== GHS1 – Ribosomal protein S21 family protein, Arabidopsis thaliana ==

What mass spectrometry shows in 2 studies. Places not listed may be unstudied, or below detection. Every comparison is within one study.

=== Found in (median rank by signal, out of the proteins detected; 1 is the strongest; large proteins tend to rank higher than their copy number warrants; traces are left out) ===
seed | #990 of 1400 (1 study)

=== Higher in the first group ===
top1top2 double knockout vs wild type Col-0, in endogenous peptides extracted from leaves of 6-week-old Arabidopsis thaliana plants: 8.7-fold (n=3)
72 h vs 48 h after imbibition, in seeds of Arabidopsis thaliana Col-0: 3.8-fold (n=3)